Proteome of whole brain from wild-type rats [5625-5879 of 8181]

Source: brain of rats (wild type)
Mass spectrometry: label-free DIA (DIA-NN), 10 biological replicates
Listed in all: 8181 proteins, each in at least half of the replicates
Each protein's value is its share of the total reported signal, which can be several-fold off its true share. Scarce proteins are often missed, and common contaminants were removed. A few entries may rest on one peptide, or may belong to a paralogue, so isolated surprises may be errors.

Zinc transporter ZIP6 (Slc39a6) [Q4V887]: 6.7 ppm; AarF domain containing kinase 5 (Adck5) [G3V9I7]: 6.7 ppm; tRNA-yW synthesizing protein 5 (Tyw5) [D3ZY75]: 6.7 ppm; Nucleoporin Nup37 (Nup37) [B1WBY6]: 6.6 ppm; Cyclin-dependent kinase 9 (Cdk9) [Q641Z4]: 6.6 ppm; Similar to human chromosome 9 open reading frame 78 (C3h9orf78) [A0A096MJX5]: 6.6 ppm; Volume-regulated anion channel subunit LRRC8C (Lrrc8c) [Q498T9]: 6.6 ppm; Methionine-R-sulfoxide reductase B1 (Msrb1) [Q52KJ8]: 6.6 ppm; Pleckstrin homology domain-containing family G member 5 (Plekhg5) [Q6RFZ7]: 6.6 ppm; E3 ubiquitin-protein ligase ZFP91 (Zfp91) [F1MAJ8]: 6.6 ppm; Mortality factor 4-like protein 2 (Morf4l2) [Q6QI89]: 6.6 ppm; Glycerate kinase (Glyctk) [Q0VGK3]: 6.6 ppm; Syntaxin-2 (Stx2) [P50279]: 6.6 ppm; StAR-related lipid transfer protein 5 (Stard5) [D3ZN38]: 6.6 ppm; ATP binding cassette subfamily A member 9 (Abca9) [A0A0G2K3S4]: 6.6 ppm; Alanine--tRNA ligase, mitochondrial (Aars2) [D3ZX08]: 6.6 ppm; Ribosome biogenesis protein BRX1 homolog (Brix1) [Q4QQT6]: 6.6 ppm; Tuftelin-interacting protein 11 (Tfip11) [Q5U2Y6]: 6.6 ppm; Glycerol-3-phosphate acyltransferase 1, mitochondrial (Gpam) [P97564]: 6.6 ppm; Protein BUD31 homolog (Bud31) [O70454]: 6.6 ppm; Snx9 [M0R9L3]: 6.6 ppm; RNA cytidine acetyltransferase (Nat10) [A0A0G2JV51]: 6.6 ppm; 5',3'-nucleotidase, mitochondrial (Nt5m) [D4A5J2]: 6.6 ppm; Neuron-specific vesicular protein calcyon (Caly) [P58821]: 6.6 ppm.
High affinity choline transporter 1 (Slc5a7) [Q9JMD7]: 6.6 ppm; Evi2a [Q5HZW9]: 6.6 ppm; Remodeling and spacing factor 1 (Rsf1) [D3ZGQ8]: 6.6 ppm; SLIT and NTRK-like family, member 5 (Slitrk5) [M0R9U3]: 6.6 ppm; Golga4 [A0A0G2JUE4]: 6.6 ppm; Signal peptide peptidase-like 2B (Sppl2b) [Q5PQL3]: 6.6 ppm; Pannexin-2 (Panx2) [P60571]: 6.6 ppm; Lysophosphatidylcholine acyltransferase 1 (Lpcat1) [Q1HAQ0]: 6.6 ppm; Spata33 [D3Z8L2]: 6.6 ppm; Negative elongation factor complex member B (Nelfb) [D4ACV0]: 6.6 ppm; Prostaglandin reductase 1 (Ptgr1) [P97584]: 6.6 ppm; Collagen alpha-1(XIV) chain (Col14a1) [D3ZZT9]: 6.6 ppm; Mitochondrial translation release factor in rescue (Mtrfr) [F1LWN5]: 6.6 ppm; T-cell activation inhibitor, mitochondrial (Tcaim) [P0DKR2]: 6.5 ppm; C-type lectin domain family 10 member A (Clec10a) [P49301]: 6.5 ppm, found in 8 of 10; RNA polymerase II subunit A C-terminal domain phosphatase (Ctdp1) [A0A0G2K0J7]: 6.5 ppm; Fibroblast growth factor 13 (Fgf13) [Q9ERW3]: 6.5 ppm; Dual specificity phosphatase 14 (Dusp14) [A1EC97]: 6.5 ppm; AN1-type zinc finger protein 5 (Zfand5) [B5DF11]: 6.5 ppm; Ectopic P-granules 5 autophagy tethering factor (Epg5) [A0A0G2JZ84]: 6.5 ppm; CDK5 regulatory subunit-associated protein 3 (Cdk5rap3) [Q9JLH7]: 6.5 ppm; Zinc finger E-box-binding homeobox 2 (Zeb2) [A0A0G2K8T6]: 6.5 ppm; Glutamyl-tRNA(Gln) amidotransferase subunit A, mitochondrial (Qrsl1) [Q5FWT5]: 6.5 ppm; Tbc1d20 [Q6AXR1]: 6.5 ppm.
Myc-associated zinc finger protein (Maz) [A0A0G2KAJ3]: 6.5 ppm, found in 9 of 10; WAS/WASL-interacting protein family member 1 (Wipf1) [Q6IN36]: 6.5 ppm; Paternally-expressed gene 3 protein (Peg3) [D4AB33]: 6.5 ppm; Sorting nexin 10 (Snx10) [Q5BJX4]: 6.5 ppm; FUN14 domain-containing protein 1 (Fundc1) [Q5BJS4]: 6.5 ppm; Large ribosomal subunit protein uL30m (Mrpl30) [P0C2C1]: 6.5 ppm; Tumor protein p53 binding protein, 2 (Tp53bp2) [F1M5H6]: 6.5 ppm; C-Jun-amino-terminal kinase-interacting protein 2 (Mapk8ip2) [G3V9M2]: 6.5 ppm; Ganglioside-induced differentiation-associated-protein 2 (Gdap2) [Q66H63]: 6.5 ppm; VPS37C subunit of ESCRT-I (Vps37c) [B5DFF4]: 6.5 ppm; AMSH-like protease (Stambpl1) [B0BMZ5]: 6.5 ppm; Dedicator of cytokinesis 5 (Dock5) [F1LVA9]: 6.5 ppm; Taxilin alpha (Txlna) [B2GV14]: 6.5 ppm; Serine palmitoyltransferase 2 (Sptlc2) [Q3B7D2]: 6.5 ppm; 1-acylglycerol-3-phosphate O-acyltransferase ABHD5 (Abhd5) [Q6QA69]: 6.5 ppm; Phosphomevalonate kinase (Pmvk) [Q5RK24]: 6.5 ppm; Afamin (Afm) [P36953]: 6.5 ppm; Cytoplasmic polyadenylation element binding protein 4 (Cpeb4) [A0A0G2K3Y6]: 6.5 ppm; Small ribosomal subunit protein mS33 (Mrps33) [Q0ZFS4]: 6.5 ppm; Zfp483 [Q99PJ8]: 6.5 ppm; Tubulin tyrosine ligase like 7 (Ttll7) [D4ACG4]: 6.5 ppm; Anaphase-promoting complex subunit 2 (Anapc2) [B2RYJ1]: 6.4 ppm; FGGY carbohydrate kinase domain-containing protein (Fggy) [F1LSP9]: 6.4 ppm; Mitogen-activated protein kinase 7 (Mapk7) [P0C865]: 6.4 ppm.
Hormone-sensitive lipase (Lipe) [P15304]: 6.4 ppm; Occludin (Ocln) [Q6P6T5]: 6.4 ppm; Immediate early response 3-interacting protein 1 (Ier3ip1) [P85007]: 6.4 ppm; Diaphanous-related formin 2 (Diaph2) [A0A0G2JTM1]: 6.4 ppm; Splicing regulatory glutamine/lysine-rich protein 1 (Srek1) [Q9JKL7]: 6.4 ppm; Adenylate cyclase type 3 (Adcy3) [P21932]: 6.4 ppm; F-box/WD repeat-containing protein 9 (Fbxw9) [F1MAM1]: 6.4 ppm, found in 8 of 10; AT-rich interactive domain-containing protein 2 (Arid2) [D3ZJU0]: 6.4 ppm; VWFA and cache domain-containing protein 1 (Cachd1) [D4ADK4]: 6.4 ppm; Hexosyltransferase (Chpf) [Q5XIQ8]: 6.4 ppm; EEF1A lysine methyltransferase 1 (Eef1akmt1) [B5DEG5]: 6.4 ppm; Ankyrin repeat domain 34B (Ankrd34b) [D3ZKP1]: 6.4 ppm; Xpot [D3ZZ62]: 6.4 ppm; Similar to human chromosome 8 open reading frame 34 (C5h8orf34) [D3ZPH6]: 6.4 ppm; GRB10 interacting GYF protein 1 (Gigyf1) [D3ZQJ3]: 6.4 ppm; ST8 alpha-N-acetyl-neuraminide alpha-2,8-sialyltransferase 3 (St8sia3) [G3V8D0]: 6.4 ppm; Transcription factor p65 (Rela) [Q7TQN4]: 6.4 ppm; RAD50-interacting protein 1 (Rint1) [D4A4T6]: 6.4 ppm; ubiquitinyl hydrolase 1 (Otud4) [F1M7Q7]: 6.4 ppm; Distal membrane-arm assembly complex protein 2 (Dmac2) [Q5I0I4]: 6.4 ppm; High affinity 3',5'-cyclic-AMP phosphodiesterase 7A (Pde7a) [O08593]: 6.4 ppm; C-x(9)-C motif containing 1 (Cmc1) [D3ZTN2]: 6.3 ppm; E3 ubiquitin-protein ligase parkin (Prkn) [Q9JK66]: 6.3 ppm; Nuclear envelope pore membrane protein POM 121 (Pom121) [P52591]: 6.3 ppm.
Vacuolar-sorting protein SNF8 (Snf8) [Q5RK19]: 6.3 ppm; E3 ubiquitin-protein ligase UHRF (Uhrf2) [D3ZK36]: 6.3 ppm; TRAF-type zinc finger domain-containing protein 1 (Trafd1) [Q99MM4]: 6.3 ppm; Exosome complex component RRP43 (Exosc8) [A0A0G2K5A0]: 6.3 ppm; Proto-oncogene vav (Vav1) [P54100]: 6.3 ppm; Mitochondrial ubiquitin ligase activator of NFKB 1 (Mul1) [D4A1H7]: 6.3 ppm; PYD and CARD domain containing (Pycard) [G3V8L1]: 6.3 ppm; Carboxyl-terminal PDZ ligand of neuronal nitric oxide synthase protein (Nos1ap) [F1M9N8]: 6.3 ppm; LOC681367 [M0RDC2]: 6.3 ppm; Ppm1l [M0R5V1]: 6.3 ppm; E3 ubiquitin protein ligase (Rnf20) [D3ZYQ9]: 6.3 ppm; Heat shock 70 kDa protein 14 (Hspa14) [Q6AYB4]: 6.3 ppm; Cleavage and polyadenylation specific factor 3 (Cpsf3) [G3V6W7]: 6.3 ppm; Nitric oxide associated 1 (Noa1) [A0A0G2JUI4]: 6.3 ppm; E3 ubiquitin-protein ligase BRE1B (Rnf40) [Q8CJB9]: 6.3 ppm; Cytochrome P450 2J3 (Cyp2j3) [P51590]: 6.3 ppm; Ubiquitin domain-containing protein 1 (Ubtd1) [Q68FV8]: 6.3 ppm; Adenylyltransferase and sulfurtransferase MOCS3 (Mocs3) [D4A8L5]: 6.3 ppm; Fig4 [Q0Z843]: 6.3 ppm; Sh3pxd2a [A0A0G2JX92]: 6.3 ppm; Eukaryotic translation initiation factor 2D (Eif2d) [Q5PPG7]: 6.3 ppm; Exosome complex component RRP41 (Exosc4) [D4A4Y0]: 6.3 ppm; Dynein, axonemal, assembly factor 5 (Dnaaf5) [G3V943]: 6.3 ppm; Family with sequence similarity 168, member A (Fam168a) [D3ZHW1]: 6.3 ppm.
alpha-1,2-Mannosidase (Man1a2) [D3ZR49]: 6.3 ppm; 5'-3' exoribonuclease 1 (Xrn1) [D4ABN8]: 6.3 ppm; Protein unc-119 homolog A (Unc119) [Q62885]: 6.2 ppm; Semaphorin 4B (Sema4b) [F1LSV0]: 6.2 ppm; ubiquitinyl hydrolase 1 (Usp54) [A0A0G2JTN3]: 6.2 ppm; FERM domain containing 5 (Frmd5) [F1LT14]: 6.2 ppm; Neurotensin/neuromedin N (Nts) [P20068]: 6.2 ppm; Mitogen-activated protein kinase kinase kinase 4 (Map3k4) [A0A0G2K3R1]: 6.2 ppm; A-kinase anchoring protein 17A (Akap17a) [F1MAF2]: 6.2 ppm; FERM domain containing 4B (Frmd4b) [F1LZB7]: 6.2 ppm; Protein phosphatase 1, regulatory subunit 13B (Ppp1r13b) [A0A0G2KB61]: 6.2 ppm; Extracellular leucine-rich repeat and fibronectin type III domain containing 1 (Elfn1) [D3ZZ44]: 6.2 ppm; Voltage-gated inwardly rectifying potassium channel KCNH7 (Kcnh7) [O54852]: 6.2 ppm; LanC-like protein 3 (Lancl3) [D3ZG98]: 6.2 ppm; Zinc finger protein 771 (Zfp771) [F1M1R7]: 6.2 ppm; Cep41 [A0A096MJP4]: 6.2 ppm; Collagen alpha-1(III) chain (Col3a1) [P13941]: 6.2 ppm; Overexpressed in colon carcinoma 1 protein homolog (P0CD96): 6.2 ppm; Ribosomal protein S6 kinase delta-1 (Rps6kc1) [A0A0G2KB60]: 6.2 ppm; NAD-capped RNA hydrolase NUDT12 (Nudt12) [D4A2H8]: 6.2 ppm; Pre-mRNA-splicing factor ISY1 homolog (Isy1) [Q6AYB3]: 6.2 ppm; Protein phosphatase 1 regulatory subunit (Ppp1r3d) [D3ZZ26]: 6.2 ppm; Ephrin type-B receptor 3 (Ephb3) [D3ZH39]: 6.2 ppm; Thioredoxin domain-containing protein 15 (Txndc15) [Q5BJT4]: 6.2 ppm.
F-BAR domain only protein 2 (Fcho2) [D3ZYR1]: 6.2 ppm; Thoc3 [B5DEY5]: 6.2 ppm; Fatty acid 2-hydroxylase (Fa2h) [Q2LAM0]: 6.2 ppm; Nucleolar protein 1 (Nop2) [D4ACW1]: 6.2 ppm; Ribosomal RNA-processing protein 7 homolog A (Rrp7a) [D4AE65]: 6.2 ppm; Reelin (Reln) [P58751]: 6.2 ppm; E3 ubiquitin-protein ligase ZNRF1 (Znrf1) [D3ZIQ9]: 6.2 ppm; Transmembrane protein 259 (Tmem259) [F1LPC5]: 6.1 ppm; Golgin subfamily A member 5 (Golga5) [Q3ZU82]: 6.1 ppm; non-specific serine/threonine protein kinase (Mapkapk5) [F1LN87]: 6.1 ppm, found in 8 of 10; UAP56-interacting factor (Fyttd1) [Q7TQ84]: 6.1 ppm; Erlin-1 (Erlin1) [B1WBY7]: 6.1 ppm; Transcriptional regulator ATRX (Atrx) [A0A0G2JXZ3]: 6.1 ppm; LHFPL tetraspan subfamily member 4 protein (Lhfpl4) [Q7TSY2]: 6.1 ppm, found in 9 of 10; Janus kinase and microtubule interacting protein 2 (Jakmip2) [D3ZQE7]: 6.1 ppm; Galectin-8 (Lgals8) [Q62665]: 6.1 ppm; Coiled-coil domain containing 97 (Ccdc97) [D4A4L2]: 6.1 ppm; Vesicle transport protein USE1 (Use1) [F1LQ22]: 6.1 ppm; Acid-sensing ion channel 1 (Asic1) [P55926]: 6.1 ppm; Lamtor2 [D4A465]: 6.1 ppm; Peroxisomal acyl-coenzyme A oxidase 3 (Acox3) [Q63448]: 6.1 ppm; Rho GTPase-activating protein 33 (Arhgap33) [D4A9G6]: 6.1 ppm; MICAL-like protein 1 (Micall1) [D3ZQL6]: 6.1 ppm; Pcdhb9 [F1LN21]: 6.1 ppm.
UBL fusion protein SDE2 (Sde2) [Q5BJN8]: 6.1 ppm; Phospholipase A and acyltransferase 3 (Plaat3) [P53817]: 6.1 ppm; Sodium- and chloride-dependent transporter XTRP3 (Slc6a20) [Q64093]: 6.1 ppm; SR-related CTD-associated factor 11 (Scaf11) [D4ABH1]: 6.1 ppm; Cdc40 [A0A0G2JW64]: 6.1 ppm; Sprouty-related, EVH1 domain-containing protein 2 (Spred2) [Q3C2P8]: 6.1 ppm, found in 5 of 10; Na(+)/citrate cotransporter (Slc13a5) [Q8CJ44]: 6.1 ppm; Cytoplasmic dynein 2 light intermediate chain 1 (Dync2li1) [Q6AY43]: 6.1 ppm; TNFAIP3 interacting protein 1 (Tnip1) [D3ZHV1]: 6.1 ppm; Crooked neck-like protein 1 (Crnkl1) [P63155]: 6.1 ppm; Gem (nuclear organelle) associated protein 4 (Gemin4) [F1LWL5]: 6.1 ppm; Alpha-mannosidase (Man2b1) [Q6P762]: 6.1 ppm; Autotaxin (Enpp2) [Q64610]: 6.1 ppm; Retinoblastoma-binding protein 5 (Rbbp5) [D3ZC01]: 6.1 ppm; Oxytocin-neurophysin 1 (Oxt) [P01179]: 6.1 ppm; Arf-GAP with coiled-coil, ANK repeat and PH domain-containing protein (Acap3) [A0A0G2K5N8]: 6.1 ppm; Proteasome subunit beta (Psmb9) [Q6MGA6]: 6.1 ppm; Importin-13 (Ipo13) [Q496Z3]: 6.1 ppm; Eukaryotic translation initiation factor 4E nuclear import factor 1 (Eif4enif1) [D4ACF1]: 6.1 ppm; Peptidyl-prolyl cis-trans isomerase-like 3 (Ppil3) [Q812D3]: 6.1 ppm; UPF3B, regulator of nonsense mediated mRNA decay (Upf3b) [A0A0U1RRP3]: 6.1 ppm; N-alpha-acetyltransferase 30 (Naa30) [D3ZWS6]: 6.1 ppm; Casein kinase I isoform gamma-2 (Csnk1g2) [Q62762]: 6.1 ppm; MORF4 family-associated protein 1 (Mrfap1) [Q5M820]: 6.1 ppm.
Dimethyladenosine transferase 1, mitochondrial (Tfb1m) [Q811P6]: 6.1 ppm; Class I histocompatibility antigen, Non-RT1.A alpha-1 chain (RT1-Aw2) [P15978]: 6.1 ppm; Sodium/potassium-transporting ATPase subunit beta-1-interacting protein (Nkain4) [A0A0G2KAP3]: 6.1 ppm; N-lysine methyltransferase SMYD2 (Smyd2) [Q7M6Z3]: 6 ppm; 60S ribosomal export protein NMD3 (Nmd3) [F6PUQ7]: 6 ppm; Membrane-bound glycerophospholipid O-acyltransferase 2 (Mboat2) [Q3T1J2]: 6 ppm; FHF complex subunit HOOK-interacting protein 1B (Fhip1b) [Q66H54]: 6 ppm; Nuclear receptor co-repressor 2 (Ncor2) [A0A0G2JU91]: 6 ppm; AN1-type zinc finger protein 1 (Zfand1) [D3ZQI4]: 6 ppm; 4-hydroxy-2-oxoglutarate aldolase, mitochondrial (Hoga1) [D4A2K1]: 6 ppm; Cbx8 [Q4FZS1]: 6 ppm; Serine incorporator 3 (Serinc3) [Q5U2V2]: 6 ppm; WD repeat domain phosphoinositide-interacting protein 1 (Wipi1) [B2RYM2]: 6 ppm; Adenine nucleotide translocase lysine methyltransferase (Antkmt) [D4A1T7]: 6 ppm; Kelch domain containing 4 (Klhdc4) [D3ZU48]: 6 ppm; Unc-80 homolog, NALCN channel complex subunit (Unc80) [D3ZXX3]: 6 ppm; Plekha2 [F1LXA9]: 6 ppm; Dickkopf-related protein 3 (Dkk3) [B1H219]: 6 ppm; Rhomboid domain containing 2 (Rhbdd2) [D3ZQG3]: 6 ppm; Protein capicua homolog (Cic) [D4A853]: 6 ppm; Protein DPCD (Dpcd) [Q6AYM4]: 6 ppm; Ube2q2l [D4ADP2]: 6 ppm; Ntan1 [A0A0G2JWG0]: 6 ppm; Protein phosphatase 1 regulatory subunit 37 (Ppp1r37) [B2RYF1]: 6 ppm.
Multiple coagulation factor deficiency protein 2 homolog (Mcfd2) [Q8K5B3]: 6 ppm; Transcription factor YY2 (Yy1) [Q8CHJ4]: 6 ppm; Activity-dependent neuroprotector homeobox protein (Adnp) [Q9JKL8]: 6 ppm; Tectonin beta-propeller repeat containing 2 (Tecpr2) [D4A6U4]: 6 ppm; Unconventional myosin-IXb (Myo9b) [Q63358]: 6 ppm; Phosphodiesterase (Pde8b) [Q76KC5]: 6 ppm; Netrin receptor UNC5B (Unc5b) [O08722]: 6 ppm; Dynein light chain Tctex-type 3 (Dynlt3) [Q5XI90]: 6 ppm; Guanine nucleotide-binding protein G(I)/G(S)/G(O) subunit gamma-11 (Gng11) [P61954]: 6 ppm; Beta-arrestin-2 (Arrb2) [P29067]: 6 ppm; Osteomodulin (Omd) [Q9Z1S7]: 5.9 ppm, found in 9 of 10; Serine/threonine-protein phosphatase 4 regulatory subunit 1 (Ppp4r1) [Q8VI02]: 5.9 ppm; Nondiscriminating glutamyl-tRNA synthetase EARS2, mitochondrial (Ears2) [M0RAI4]: 5.9 ppm; Neuropilin-1 (Nrp1) [Q9QWJ9]: 5.9 ppm; Protein sprouty homolog 2 (Spry2) [Q5HZA2]: 5.9 ppm; B9 domain-containing protein 2 (B9d2) [P0C5J3]: 5.9 ppm; Hbq1b [D4A021]: 5.9 ppm, found in 8 of 10; Fibroblast growth factor receptor 1 (Fgfr1) [Q04589]: 5.9 ppm; TAP binding protein (Tapbp) [Q99JC6]: 5.9 ppm; A0A0G2K0U9: 5.9 ppm; Astrotactin-2 (Astn2) [A0A0G2JYU3]: 5.9 ppm; Tripartite motif-containing protein 26 (Trim26) [P62603]: 5.9 ppm; Cap binding complex dependent translation initiation factor (Ctif) [A0A0G2JZZ3]: 5.9 ppm; Phosphatidylinositol 3,4,5-trisphosphate 5-phosphatase 1 (Inpp5d) [P97573]: 5.9 ppm.
Centrosomal protein of 97 kDa (Cep97) [D4AC95]: 5.9 ppm; cullin-RING-type E3 NEDD8 transferase (Rnf7) [D3Z8P1]: 5.9 ppm; Diacylglycerol kinase (Dgkd) [F1M5T2]: 5.9 ppm; F1LU03: 5.9 ppm; Thyroid hormone receptor interactor 11 (Trip11) [D4ABD7]: 5.9 ppm; Cyhr1 [Q5BK76]: 5.9 ppm; Progestin and adipoQ receptor family member 4 (Paqr4) [Q568Z3]: 5.9 ppm; Junction mediating and regulatory protein, p53 cofactor (Jmy) [M0R8J3]: 5.9 ppm; Rho GTPase-activating protein 17 (Arhgap17) [Q99N37]: 5.9 ppm; Ribonuclease 4 (Rnase4) [O55004]: 5.9 ppm; SNARE-associated protein Snapin (Snapin) [P60192]: 5.9 ppm; Protein kinase C zeta type (Prkcz) [P09217]: 5.9 ppm; Histone deacetylase (Hdac5) [F1LM64]: 5.9 ppm; RNA-binding protein 44 (Rbm44) [D3Z987]: 5.9 ppm, found in 7 of 10; Transcription initiation factor TFIID subunit 6 (Taf6) [Q63801]: 5.9 ppm.